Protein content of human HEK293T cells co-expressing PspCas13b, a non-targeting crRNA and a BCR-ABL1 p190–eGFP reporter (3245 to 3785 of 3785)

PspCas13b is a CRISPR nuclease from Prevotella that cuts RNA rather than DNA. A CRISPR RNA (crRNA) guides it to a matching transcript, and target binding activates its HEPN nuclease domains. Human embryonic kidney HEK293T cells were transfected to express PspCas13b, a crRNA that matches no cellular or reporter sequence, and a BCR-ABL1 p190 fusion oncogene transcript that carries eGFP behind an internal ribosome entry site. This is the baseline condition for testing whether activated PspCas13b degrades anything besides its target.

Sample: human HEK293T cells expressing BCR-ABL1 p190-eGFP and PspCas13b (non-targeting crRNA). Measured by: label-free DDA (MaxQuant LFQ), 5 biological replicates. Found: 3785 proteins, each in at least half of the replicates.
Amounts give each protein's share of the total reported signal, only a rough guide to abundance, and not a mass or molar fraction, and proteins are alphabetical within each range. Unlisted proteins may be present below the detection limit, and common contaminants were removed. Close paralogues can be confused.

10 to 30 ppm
* ABCF3 – ATP-binding cassette sub-family F member 3
* ACADS – Short-chain specific acyl-CoA dehydrogenase, mitochondrial
* ACBD6 – Acyl-CoA-binding domain-containing protein 6
* ACSF3 – Malonate--CoA ligase ACSF3, mitochondrial
* ACSL1 – Long-chain-fatty-acid--CoA ligase 1
* ACTR5 – Actin-related protein 5
* ACTR6 – Actin-related protein 6
* ACTR8 – Actin-related protein 8
* AFG2A – ATPase family gene 2 protein homolog A
* AFG2B – ATPase family gene 2 protein homolog B
* AGAP3 – Arf-GAP with GTPase, ANK repeat and PH domain-containing protein 3
* AK3 – GTP:AMP phosphotransferase AK3, mitochondrial
* AKAP1 – A-kinase anchor protein 1, mitochondrial
* AKT1 – RAC-alpha serine/threonine-protein kinase
* AKT2 – RAC-beta serine/threonine-protein kinase
* ALDH1L2 – Mitochondrial 10-formyltetrahydrofolate dehydrogenase
* AMFR – E3 ubiquitin-protein ligase AMFR
* AMZ2 – Archaemetzincin-2
* ANAPC1 – Anaphase-promoting complex subunit 1
* ANKHD1 – Ankyrin repeat and KH domain-containing protein 1
* ANKRD52 – Serine/threonine-protein phosphatase 6 regulatory ankyrin repeat subunit C
* ANKS1A – Ankyrin repeat and SAM domain-containing protein 1A
* ANLN – Anillin
* APOOL – MICOS complex subunit MIC27
* APP – Amyloid-beta precursor protein
* ARFGAP3 – ADP-ribosylation factor GTPase-activating protein 3
* ARFGEF1 – Brefeldin A-inhibited guanine nucleotide-exchange protein 1
* ARHGAP35 – Rho GTPase-activating protein 35
* ARHGEF1 – Rho guanine nucleotide exchange factor 1
* ARHGEF7 – Rho guanine nucleotide exchange factor 7
* ARID3B – AT-rich interactive domain-containing protein 3B
* ARL6 – ADP-ribosylation factor-like protein 6
* ARL6IP4 – ADP-ribosylation factor-like protein 6-interacting protein 4
* ARRB2 – Beta-arrestin-2
* ASB6 – Ankyrin repeat and SOCS box protein 6
* ASCC1 – Activating signal cointegrator 1 complex subunit 1
* ASDURF – ASNSD1 upstream open reading frame protein
* ATG9A – Autophagy-related protein 9A
* ATP11C – Phospholipid-transporting ATPase IG
* ATPAF2 – ATP synthase mitochondrial F1 complex assembly factor 2
* B3GAT3 – Galactosylgalactosylxylosylprotein 3-beta-glucuronosyltransferase 3
* BABAM1 – BRISC and BRCA1-A complex member 1
* BAG4 – BAG family molecular chaperone regulator 4
* BAG5 – BAG family molecular chaperone regulator 5
* BAZ2A – Bromodomain adjacent to zinc finger domain protein 2A
* BCKDHA – 2-oxoisovalerate dehydrogenase subunit alpha, mitochondrial
* BCOR – BCL-6 corepressor
* BET1 – BET1 homolog
* BOD1 – Biorientation of chromosomes in cell division protein 1
* BPNT2 – Golgi-resident adenosine 3',5'-bisphosphate 3'-phosphatase
* BPTF – Nucleosome-remodeling factor subunit BPTF
* BRI3BP – BRI3-binding protein
* BTAF1 – TATA-binding protein-associated factor 172
* BUB1B – Mitotic checkpoint serine/threonine-protein kinase BUB1 beta
* C5orf22 – UPF0489 protein C5orf22
* CAAP1 – Caspase activity and apoptosis inhibitor 1
* CACTIN – Splicing factor Cactin
* CAND2 – Cullin-associated NEDD8-dissociated protein 2
* CARNMT1 – Carnosine N-methyltransferase
* CASP7 – Caspase-7
* CBL – E3 ubiquitin-protein ligase CBL
* CBX8 – Chromobox protein homolog 8
* CC2D1A – Coiled-coil and C2 domain-containing protein 1A
* CCDC134 – Coiled-coil domain-containing protein 134
* CCDC137 – Coiled-coil domain-containing protein 137
* CCZ1B/CCZ1 – Vacuolar fusion protein CCZ1 homolog B
* CDC16 – Cell division cycle protein 16 homolog
* CDC20 – Cell division cycle protein 20 homolog
* CDCA5 – Sororin
* CDK5RAP1 – Mitochondrial tRNA methylthiotransferase CDK5RAP1
* CDKAL1 – Threonylcarbamoyladenosine tRNA methylthiotransferase
* CENPH – Centromere protein H
* CEP55 – Centrosomal protein of 55 kDa
* CEP97 – Centrosomal protein of 97 kDa
* CERT1 – Ceramide transfer protein
* CFAP36 – Cilia- and flagella-associated protein 36
* CHCHD6 – MICOS complex subunit MIC25
* CHD8 – Chromodomain-helicase-DNA-binding protein 8
* CHDH – Choline dehydrogenase, mitochondrial
* CHMP7 – Charged multivesicular body protein 7
* CHTF18 – Chromosome transmission fidelity protein 18 homolog
* CLIP1 – CAP-Gly domain-containing linker protein 1
* CLP1 – Polyribonucleotide 5'-hydroxyl-kinase Clp1
* CNNM3 – Metal transporter CNNM3
* COG1 – Conserved oligomeric Golgi complex subunit 1
* COG3 – Conserved oligomeric Golgi complex subunit 3
* COG4 – Conserved oligomeric Golgi complex subunit 4
* COG5 – Conserved oligomeric Golgi complex subunit 5
* COQ3 – Ubiquinone biosynthesis O-methyltransferase, mitochondrial
* COQ8B – Atypical kinase COQ8B, mitochondrial
* COX11 – Cytochrome c oxidase assembly protein COX11, mitochondrial
* CPD – Carboxypeptidase D
* CREBBP – CREB-binding protein
* CRLF3 – Cytokine receptor-like factor 3
* CSNK1G2/CSNK1G3 – Casein kinase I isoform gamma-2
* CTDSPL2 – CTD small phosphatase-like protein 2
* CTU1 – Cytoplasmic tRNA 2-thiolation protein 1
* CUL4A – Cullin-4A
* CUL5 – Cullin-5
* CXADR – Coxsackievirus and adenovirus receptor
* DCAF1 – DDB1- and CUL4-associated factor 1
* DCAF8 – DDB1- and CUL4-associated factor 8
* DCAKD – Dephospho-CoA kinase domain-containing protein
* DDX28 – Probable ATP-dependent RNA helicase DDX28
* DDX55 – ATP-dependent RNA helicase DDX55
* DHODH – Dihydroorotate dehydrogenase (quinone), mitochondrial
* DHRS4/DHRS4L2 – Dehydrogenase/reductase SDR family member 4
* DHRS7B – Dehydrogenase/reductase SDR family member 7B
* DHX33 – ATP-dependent RNA helicase DHX33
* DHX8 – ATP-dependent RNA helicase DHX8
* DIAPH3 – Protein diaphanous homolog 3
* DIDO1 – Death-inducer obliterator 1
* DLG1 – Disks large homolog 1
* DLGAP5 – Disks large-associated protein 5
* DNAJC17 – DnaJ homolog subfamily C member 17
* DPH1 – 2-(3-amino-3-carboxypropyl)histidine synthase subunit 1
* DTNA – Dystrobrevin alpha
* EFL1 – Elongation factor-like GTPase 1
* EHMT1 – Histone-lysine N-methyltransferase EHMT1
* ELOA – Elongin-A
* ELP5 – Elongator complex protein 5
* ELP6 – Elongator complex protein 6
* ENPP1 – Ectonucleotide pyrophosphatase/phosphodiesterase family member 1
* ENPP4 – Bis(5'-adenosyl)-triphosphatase ENPP4
* EPN1 – Epsin-1
* EPS15 – Epidermal growth factor receptor substrate 15
* ERC1 – ELKS/Rab6-interacting/CAST family member 1
* ERCC4 – DNA repair endonuclease XPF
* ESS2 – Splicing factor ESS-2 homolog
* EXOC3 – Exocyst complex component 3
* EXOC6 – Exocyst complex component 6
* EXOC8 – Exocyst complex component 8
* EYA3 – Protein phosphatase EYA3
* FAM169A – Soluble lamin-associated protein of 75 kDa
* FAM91A1 – Protein FAM91A1
* FAR1 – Fatty acyl-CoA reductase 1
* FARS2 – Phenylalanine--tRNA ligase, mitochondrial
* FASTKD5 – FAST kinase domain-containing protein 5, mitochondrial
* FHL2 – Four and a half LIM domains protein 2
* FIBP – Acidic fibroblast growth factor intracellular-binding protein
* FKBP15 – FK506-binding protein 15
* FKBP7 – Peptidyl-prolyl cis-trans isomerase FKBP7
* FNBP4 – Formin-binding protein 4
* FNDC3A – Fibronectin type-III domain-containing protein 3A
* FRA10AC1 – Protein FRA10AC1
* FTSJ1 – tRNA (cytidine(32)/guanosine(34)-2'-O)-methyltransferase
* FYN – Tyrosine-protein kinase Fyn
* FYTTD1 – UAP56-interacting factor
* GAK – Cyclin-G-associated kinase
* GALE – UDP-glucose 4-epimerase
* GCC2 – GRIP and coiled-coil domain-containing protein 2
* GCLC – Glutamate--cysteine ligase catalytic subunit
* GEMIN8 – Gem-associated protein 8
* GFER – FAD-linked sulfhydryl oxidase ALR
* GFM2 – Ribosome-releasing factor 2, mitochondrial
* GGA2 – ADP-ribosylation factor-binding protein GGA2
* GK/GK3 – Glycerol kinase
* GLE1 – mRNA export factor GLE1
* GNA13 – Guanine nucleotide-binding protein subunit alpha-13
* GOLGA2 – Golgin subfamily A member 2
* GOLIM4 – Golgi integral membrane protein 4
* GOLM1 – Golgi membrane protein 1
* GPALPP1 – GPALPP motifs-containing protein 1
* GPN1 – GPN-loop GTPase 1
* GPRASP2 – G-protein coupled receptor-associated sorting protein 2
* GPSM1 – G-protein-signaling modulator 1
* GRK2 – Beta-adrenergic receptor kinase 1
* GRPEL2 – GrpE protein homolog 2, mitochondrial
* GSN – Gelsolin
* GTF2E1 – General transcription factor IIE subunit 1
* GTF2H1 – General transcription factor IIH subunit 1
* GTPBP6 – Putative GTP-binding protein 6
* GXYLT1 – Glucoside xylosyltransferase 1
* HARS2 – Histidine--tRNA ligase, mitochondrial
* HAUS5 – HAUS augmin-like complex subunit 5
* HAUS6 – HAUS augmin-like complex subunit 6
* HAUS7 – HAUS augmin-like complex subunit 7
* HDAC6 – Protein deacetylase HDAC6
* HDAC8 – Histone deacetylase 8
* HDDC3 – Guanosine-3',5'-bis(diphosphate) 3'-pyrophosphohydrolase MESH1
* HEATR5B – HEAT repeat-containing protein 5B
* HIP1 – Huntingtin-interacting protein 1
* HIRA – Protein HIRA
* HOOK1 – Protein Hook homolog 1
* HSD17B11 – Estradiol 17-beta-dehydrogenase 11
* HSDL1 – Inactive hydroxysteroid dehydrogenase-like protein 1
* ICMT – Protein-S-isoprenylcysteine O-methyltransferase
* IFRD2 – Interferon-related developmental regulator 2
* IKBKB – Inhibitor of nuclear factor kappa-B kinase subunit beta
* IMPACT – Protein IMPACT
* INF2 – Inverted formin-2
* INTS1 – Integrator complex subunit 1
* INTS11 – Integrator complex subunit 11
* INTS4 – Integrator complex subunit 4
* INTS8 – Integrator complex subunit 8
* INTS9 – Integrator complex subunit 9
* IREB2 – Iron-responsive element-binding protein 2
* ISCU – Iron-sulfur cluster assembly enzyme ISCU
* JAM3 – Junctional adhesion molecule C
* KAT7 – Histone acetyltransferase KAT7
* KATNB1 – Katanin p80 WD40 repeat-containing subunit B1
* KCMF1 – E3 ubiquitin-protein ligase KCMF1
* KCTD15 – BTB/POZ domain-containing protein KCTD15
* KCTD5 – BTB/POZ domain-containing protein KCTD5
* KDM5C – Lysine-specific demethylase 5C
* KGD4 – Alpha-ketoglutarate dehydrogenase component 4
* KIF20A – Kinesin-like protein KIF20A
* KIF21A – Kinesin-like protein KIF21A
* KIF3A – Kinesin-like protein KIF3A
* KLHDC4 – Kelch domain-containing protein 4
* LAMB1 – Laminin subunit beta-1
* LAMC1 – Laminin subunit gamma-1
* LASP1 – LIM and SH3 domain protein 1
* LCLAT1 – Lysocardiolipin acyltransferase 1
* LCMT2 – tRNA wybutosine-synthesizing protein 4
* LEMD3 – Inner nuclear membrane protein Man1
* LGALS1 – Galectin-1
* LIG3 – DNA ligase 3
* LNPK – Endoplasmic reticulum junction formation protein lunapark
* LRBA – Lipopolysaccharide-responsive and beige-like anchor protein
* LRRC57 – Leucine-rich repeat-containing protein 57
* MAN2B1 – Lysosomal alpha-mannosidase
* MAP2K3 – Dual specificity mitogen-activated protein kinase kinase 3
* MAP2K7 – Dual specificity mitogen-activated protein kinase kinase 7
* MAP3K7 – Mitogen-activated protein kinase kinase kinase 7
* MAP7D3 – MAP7 domain-containing protein 3
* MARK2 – Serine/threonine-protein kinase MARK2
* MARS2 – Methionine--tRNA ligase, mitochondrial
* MAU2 – MAU2 chromatid cohesion factor homolog
* MAX – Protein max
* MCM3AP – Germinal-center associated nuclear protein
* MECP2 – Methyl-CpG-binding protein 2
* MECR – Enoyl-[acyl-carrier-protein] reductase, mitochondrial
* MED1 – Mediator of RNA polymerase II transcription subunit 1
* MED15 – Mediator of RNA polymerase II transcription subunit 15
* MED23 – Mediator of RNA polymerase II transcription subunit 23
* MED24 – Mediator of RNA polymerase II transcription subunit 24
* METTL16 – RNA N(6)-adenosine-methyltransferase METTL16
* METTL2B/METTL2A – tRNA N(3)-cytidine methyltransferase METTL2B
* MFN2 – Mitofusin-2
* MGAT2 – Alpha-1,6-mannosyl-glycoprotein 2-beta-N-acetylglucosaminyltransferase
* MICALL1 – MICAL-like protein 1
* MIEF1 – Mitochondrial ribosome and complex I assembly factor AltMIEF1
* MIER1 – Mesoderm induction early response protein 1
* MIOS – GATOR2 complex protein MIOS
* MKLN1 – Muskelin
* MLST8 – Target of rapamycin complex subunit LST8
* MOB2 – MOB kinase activator 2
* MOCS2 – Molybdopterin synthase catalytic subunit
* MON2 – Protein MON2 homolog
* MORC3 – MORC family CW-type zinc finger protein 3
* MPP2 – MAGUK p55 subfamily member 2
* MRPL20 – Large ribosomal subunit protein bL20m
* MSTO1 – Protein misato homolog 1
* MT-ND4 – NADH-ubiquinone oxidoreductase chain 4
* MTA3 – Metastasis-associated protein MTA3
* MTARC2 – Mitochondrial amidoxime reducing component 2
* MTIF2 – Translation initiation factor IF-2, mitochondrial
* MTOR – Serine/threonine-protein kinase mTOR
* MTRR – Methionine synthase reductase
* MVB12A – Multivesicular body subunit 12A
* NAA30 – N-alpha-acetyltransferase 30
* NAA35 – N-alpha-acetyltransferase 35, NatC auxiliary subunit
* NAF1 – H/ACA ribonucleoprotein complex non-core subunit NAF1
* NAPG – Gamma-soluble NSF attachment protein
* NAT14 – Probable N-acetyltransferase 14
* NBN – Nibrin
* NCAPH2 – Condensin-2 complex subunit H2
* NCS1 – Neuronal calcium sensor 1
* NDC80 – Kinetochore protein NDC80 homolog
* NDUFA7 – NADH dehydrogenase [ubiquinone] 1 alpha subcomplex subunit 7
* NDUFAF7 – Protein arginine methyltransferase NDUFAF7, mitochondrial
* NECAP1 – Adaptin ear-binding coat-associated protein 1
* NEFM – Neurofilament medium polypeptide
* NELFE – Negative elongation factor E
* NFATC2IP – NFATC2-interacting protein
* NIPBL – Nipped-B-like protein
* NME7 – Nucleoside diphosphate kinase homolog 7
* NOA1 – Nitric oxide-associated protein 1
* NOTCH2 – Neurogenic locus notch homolog protein 2
* NR2F2 – COUP transcription factor 2
* NSD2 – Histone-lysine N-methyltransferase NSD2
* NSL1 – Kinetochore-associated protein NSL1 homolog
* NSMCE3 – Non-structural maintenance of chromosomes element 3 homolog
* NSMCE4A – Non-structural maintenance of chromosomes element 4 homolog A
* NSUN4 – 5-cytosine rRNA methyltransferase NSUN4
* NSUN5 – 28S rRNA (cytosine-C(5))-methyltransferase
* NT5C2 – Cytosolic purine 5'-nucleotidase
* NT5C3B – 7-methylguanosine phosphate-specific 5'-nucleotidase
* NUP42 – Nucleoporin NUP42
* NUSAP1 – Nucleolar and spindle-associated protein 1
* OBSL1 – Obscurin-like protein 1
* OCLN – Occludin
* ODR4 – Protein odr-4 homolog
* OSBPL6 – Oxysterol-binding protein-related protein 6
* OSGEPL1 – tRNA N6-adenosine threonylcarbamoyltransferase, mitochondrial
* OTUD5 – OTU domain-containing protein 5
* OXCT1 – Succinyl-CoA:3-ketoacid coenzyme A transferase 1, mitochondrial
* PAK4 – Serine/threonine-protein kinase PAK 4
* PALS1 – Protein PALS1
* PANK3 – Pantothenate kinase 3
* PARD6B – Partitioning defective 6 homolog beta
* PARG – Poly(ADP-ribose) glycohydrolase
* PC – Pyruvate carboxylase, mitochondrial
* PCCB – Propionyl-CoA carboxylase beta chain, mitochondrial
* PCF11 – Pre-mRNA cleavage complex 2 protein Pcf11
* PDCD2 – Programmed cell death protein 2
* PDCL – Phosducin-like protein
* PDIA5 – Protein disulfide-isomerase A5
* PDK1 – [Pyruvate dehydrogenase (acetyl-transferring)] kinase isozyme 1, mitochondrial
* PDPR – Pyruvate dehydrogenase phosphatase regulatory subunit, mitochondrial
* PEX11B – Peroxisomal membrane protein 11B
* PEX3 – Peroxisomal biogenesis factor 3
* PEX5 – Peroxisomal targeting signal 1 receptor
* PHACTR4 – Phosphatase and actin regulator 4
* PHF3 – PHD finger protein 3
* PHF8 – Histone lysine demethylase PHF8
* PHKA1 – Phosphorylase b kinase regulatory subunit alpha, skeletal muscle isoform
* PI4KA – Phosphatidylinositol 4-kinase alpha
* PI4KB – Phosphatidylinositol 4-kinase beta
* PIGT – GPI-anchor transamidase component PIGT
* PIGU – GPI-anchor transamidase component PIGU
* PIK3C2A – Phosphatidylinositol 4-phosphate 3-kinase C2 domain-containing subunit alpha
* PINX1 – PIN2/TERF1-interacting telomerase inhibitor 1
* PIP4K2A – Phosphatidylinositol 5-phosphate 4-kinase type-2 alpha
* PKMYT1 – Membrane-associated tyrosine- and threonine-specific cdc2-inhibitory kinase
* PKN1 – Serine/threonine-protein kinase N1
* PLCB3 – 1-phosphatidylinositol 4,5-bisphosphate phosphodiesterase beta-3
* PNKP – Bifunctional polynucleotide phosphatase/kinase
* POGLUT2 – Protein O-glucosyltransferase 2
* POLB – DNA polymerase beta
* POLE2 – DNA polymerase epsilon subunit 2
* POLR1F – DNA-directed RNA polymerase I subunit RPA43
* POLR2J/POLR2J3/POLR2J2 – DNA-directed RNA polymerase II subunit RPB11-a
* POM121C/POM121 – Nuclear envelope pore membrane protein POM 121C
* POP4 – Ribonuclease P protein subunit p29
* PPCDC – Phosphopantothenoylcysteine decarboxylase
* PPCS – Phosphopantothenate--cysteine ligase
* PPM1E – Protein phosphatase 1E
* PPP2R5E – Serine/threonine-protein phosphatase 2A 56 kDa regulatory subunit epsilon isoform
* PPP4R1 – Serine/threonine-protein phosphatase 4 regulatory subunit 1
* PPP6R1 – Serine/threonine-protein phosphatase 6 regulatory subunit 1
* PRKAR2B – cAMP-dependent protein kinase type II-beta regulatory subunit
* PRKCD – Protein kinase C delta type
* PRPF39 – Pre-mRNA-processing factor 39
* PRRC2B – Protein PRRC2B
* PRUNE1 – Exopolyphosphatase PRUNE1
* PTER – N-acetyltaurine hydrolase
* PTGFRN – Prostaglandin F2 receptor negative regulator
* PTK2 – Focal adhesion kinase 1
* QRSL1 – Glutamyl-tRNA(Gln) amidotransferase subunit A, mitochondrial
* QSER1 – Glutamine and serine-rich protein 1
* RABEPK – Rab9 effector protein with kelch motifs
* RABGAP1 – Rab GTPase-activating protein 1
* RABGEF1 – Rab5 GDP/GTP exchange factor
* RABL3 – Rab-like protein 3
* RAD54L2 – Helicase ARIP4
* RADX – RPA-related protein RADX
* RAI14 – Ankycorbin
* RALGAPB – Ral GTPase-activating protein subunit beta
* RAVER2 – Ribonucleoprotein PTB-binding 2
* RB1 – Retinoblastoma-associated protein
* RBM15B – Putative RNA-binding protein 15B
* RBM19 – Probable RNA-binding protein 19
* RBM33 – RNA-binding protein 33
* RBM45 – RNA-binding protein 45
* RDH10 – Retinol dehydrogenase 10
* RDH14 – Retinol dehydrogenase 14
* REPIN1 – DNA-binding protein REPIN1
* RINT1 – RAD50-interacting protein 1
* RMDN3 – Regulator of microtubule dynamics protein 3
* RMND5A – E3 ubiquitin-protein transferase RMND5A
* RNF25 – E3 ubiquitin-protein ligase RNF25
* RNGTT – mRNA-capping enzyme
* RNMT – mRNA cap guanine-N(7) methyltransferase
* ROCK1 – Rho-associated protein kinase 1
* RPAP1 – RNA polymerase II-associated protein 1
* RPAP2 – Putative RNA polymerase II subunit B1 CTD phosphatase RPAP2
* RPP38 – Ribonuclease P protein subunit p38
* RPTOR – Regulatory-associated protein of mTOR
* RSBN1L – Lysine-specific demethylase RSBN1L
* RSRC2 – Arginine/serine-rich coiled-coil protein 2
* RTF2 – Replication termination factor 2
* RTL8C – Retrotransposon Gag-like protein 8C
* RWDD4 – RWD domain-containing protein 4
* SARM1 – NAD(+) hydrolase SARM1
* SATB2/SATB1 – DNA-binding protein SATB2
* SBNO1 – Protein strawberry notch homolog 1
* SCAF8 – SR-related and CTD-associated factor 8
* SCARB1 – Scavenger receptor class B member 1
* SCCPDH – Saccharopine dehydrogenase-like oxidoreductase
* SCPEP1 – Retinoid-inducible serine carboxypeptidase
* SCRN3 – Secernin-3
* SCYL2 – SCY1-like protein 2
* SDR39U1 – Epimerase family protein SDR39U1
* SETD1A – Histone-lysine N-methyltransferase SETD1A
* SETD7 – Histone-lysine N-methyltransferase SETD7
* SETDB1 – Histone-lysine N-methyltransferase SETDB1
* SFSWAP – Splicing factor, suppressor of white-apricot homolog
* SFXN2 – Sideroflexin-2
* SGF29 – SAGA-associated factor 29
* SH3BP1 – SH3 domain-binding protein 1
* SHC1 – SHC-transforming protein 1
* SHTN1 – Shootin-1
* SKIC2 – Superkiller complex protein 2
* SKP2 – S-phase kinase-associated protein 2
* SLC12A2 – Solute carrier family 12 member 2
* SLC25A12 – Electrogenic aspartate/glutamate antiporter SLC25A12, mitochondrial
* SLC25A15 – Mitochondrial ornithine transporter 1
* SLC25A19 – Mitochondrial thiamine pyrophosphate carrier
* SLC25A20 – Mitochondrial carnitine/acylcarnitine carrier protein
* SLC25A32 – Solute carrier family 25 member 32
* SLC35F2 – Solute carrier family 35 member F2
* SLC35F6 – Solute carrier family 35 member F6
* SLC4A7 – Anion exchange protein
* SMARCA1 – SWI/SNF-related matrix-associated actin-dependent regulator of chromatin subfamily A member 1
* SMC6 – Structural maintenance of chromosomes protein 6
* SNAP47 – Synaptosomal-associated protein 47
* SNIP1 – Smad nuclear-interacting protein 1
* SNX4 – Sorting nexin-4
* SORT1 – Sortilin
* SP1 – Transcription factor Sp1
* SPDL1 – Protein Spindly
* SPECC1L – Cytospin-A
* SPG21 – Maspardin
* SPTLC2 – Serine palmitoyltransferase 2
* SRBD1 – S1 RNA-binding domain-containing protein 1
* SRC – Proto-oncogene tyrosine-protein kinase Src
* SRCAP – Helicase SRCAP
* SRGAP2 – SLIT-ROBO Rho GTPase-activating protein 2
* STIM1 – Stromal interaction molecule 1
* STK10 – Serine/threonine-protein kinase 10
* STK38 – Serine/threonine-protein kinase 38
* STRIP1 – Striatin-interacting protein 1
* SUGP1 – SURP and G-patch domain-containing protein 1
* SULT1A1/SULT1A2 – Sulfotransferase 1A1
* SUN1 – SUN domain-containing protein 1
* SUZ12 – Polycomb protein SUZ12
* SWAP70 – Switch-associated protein 70
* TAF7 – Transcription initiation factor TFIID subunit 7
* TASOR – Protein TASOR
* TBC1D10B – TBC1 domain family member 10B
* TBC1D24 – TBC1 domain family member 24
* TBCC – Tubulin-specific chaperone C
* TDP1 – Tyrosyl-DNA phosphodiesterase 1
* TFB2M – Dimethyladenosine transferase 2, mitochondrial
* THG1L – Probable tRNA(His) guanylyltransferase
* THNSL1 – Threonine synthase-like 1
* THOC7 – THO complex subunit 7
* TIPIN – TIMELESS-interacting protein
* TMEM161A – Transmembrane protein 161A
* TMEM201 – Transmembrane protein 201
* TMEM209 – Transmembrane protein 209
* TMLHE – Trimethyllysine dioxygenase, mitochondrial
* TMX3 – Protein disulfide-isomerase TMX3
* TONSL – Tonsoku-like protein
* TOPBP1 – DNA topoisomerase 2-binding protein 1
* TOX4 – TOX high mobility group box family member 4
* TP53BP2 – Apoptosis-stimulating of p53 protein 2
* TRAFD1 – TRAF-type zinc finger domain-containing protein 1
* TRAPPC1 – Trafficking protein particle complex subunit 1
* TRIM26 – Tripartite motif-containing protein 26
* TRMT11 – tRNA (guanine(10)-N(2))-methyltransferase TRMT11
* TRMT2A – tRNA (uracil-5-)-methyltransferase homolog A
* TRMT5 – tRNA (guanine(37)-N(1))-methyltransferase
* TTC38 – Tetratricopeptide repeat protein 38
* TTF2 – Transcription termination factor 2
* TTI2 – TELO2-interacting protein 2
* TUBGCP3 – Gamma-tubulin complex component 3
* UBR5 – E3 ubiquitin-protein ligase UBR5
* URI1 – Unconventional prefoldin RPB5 interactor 1
* USP13 – Ubiquitin carboxyl-terminal hydrolase 13
* USP16 – Ubiquitin carboxyl-terminal hydrolase 16
* USP19 – Ubiquitin carboxyl-terminal hydrolase 19
* USP28 – Ubiquitin carboxyl-terminal hydrolase 28
* USP47 – Ubiquitin carboxyl-terminal hydrolase 47
* UTRN – Utrophin
* VARS2 – Valine--tRNA ligase, mitochondrial
* VPS16 – Vacuolar protein sorting-associated protein 16 homolog
* VPS18 – Vacuolar protein sorting-associated protein 18 homolog
* VPS28 – Vacuolar protein sorting-associated protein 28 homolog
* VPS33A – Vacuolar protein sorting-associated protein 33A
* VPS33B – Vacuolar protein sorting-associated protein 33B
* VPS35L – VPS35 endosomal protein-sorting factor-like
* VPS36 – Vacuolar protein-sorting-associated protein 36
* VPS52 – Vacuolar protein sorting-associated protein 52 homolog
* VPS53 – Vacuolar protein sorting-associated protein 53 homolog
* WAC – WW domain-containing adapter protein with coiled-coil
* WASH6P/WASH3P/WASH2P/… – WAS protein family homolog 6
* WASHC4 – WASH complex subunit 4
* WASHC5 – WASH complex subunit 5
* WDFY1 – WD repeat and FYVE domain-containing protein 1
* WDR11 – WD repeat-containing protein 11
* WDR55 – WD repeat-containing protein 55
* WIPI2 – WD repeat domain phosphoinositide-interacting protein 2
* XPO4 – Exportin-4
* XRCC4 – DNA repair protein XRCC4
* XRN1 – 5'-3' exoribonuclease 1
* YEATS4 – YEATS domain-containing protein 4
* YJU2 – Splicing factor YJU2
* YPEL5 – Protein yippee-like 5
* ZBTB33 – Transcriptional regulator Kaiso
* ZFC3H1 – Zinc finger C3H1 domain-containing protein
* ZFPL1 – Zinc finger protein-like 1
* ZFYVE16 – Zinc finger FYVE domain-containing protein 16
* ZMYM3 – Zinc finger MYM-type protein 3
* ZMYM4 – Zinc finger MYM-type protein 4
* ZMYND8 – MYND-type zinc finger-containing chromatin reader ZMYND8
* ZNF281 – Zinc finger protein 281
* ZNF629 – Zinc finger protein 629
* ZNHIT2 – Zinc finger HIT domain-containing protein 2
* ZWILCH – Protein zwilch homolog
* ZYG11B – Protein zyg-11 homolog B

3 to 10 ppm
* CBX2 – Chromobox protein homolog 2
* CDC42BPA – Serine/threonine-protein kinase MRCK alpha
* DIP2B – Disco-interacting protein 2 homolog B
* DOCK1 – Dedicator of cytokinesis protein 1
* FBXL18 – F-box/LRR-repeat protein 18
* GTF2H3 – General transcription factor IIH subunit 3
* HELZ – Probable helicase with zinc finger domain
* HERC4 – Probable E3 ubiquitin-protein ligase HERC4
* IFT56 – Intraflagellar transport protein 56
* IGFBP2 – Insulin-like growth factor-binding protein 2
* IP6K1 – Inositol hexakisphosphate kinase 1
* KIDINS220 – Kinase D-interacting substrate of 220 kDa
* NBAS – NBAS subunit of NRZ tethering complex
* NKIRAS2 – NF-kappa-B inhibitor-interacting Ras-like protein 2
* P3H3 – Prolyl 3-hydroxylase 3
* PPFIBP1 – Liprin-beta-1
* RAPGEF6 – Rap guanine nucleotide exchange factor 6
* RARS2 – Probable arginine--tRNA ligase, mitochondrial
* RPP14 – Ribonuclease P protein subunit p14
* RSBN1 – Lysine-specific demethylase 9
* SLC12A9 – Solute carrier family 12 member 9
* SLC25A21 – Mitochondrial 2-oxodicarboxylate carrier
* TBL1X/TBL1Y – F-box-like/WD repeat-containing protein TBL1X
* TMEM259 – Membralin
* TRIM11 – E3 ubiquitin-protein ligase TRIM11
* TUBA4A – Tubulin alpha-4A chain
* XXYLT1 – Xyloside xylosyltransferase 1
* ZNF148 – Zinc finger protein 148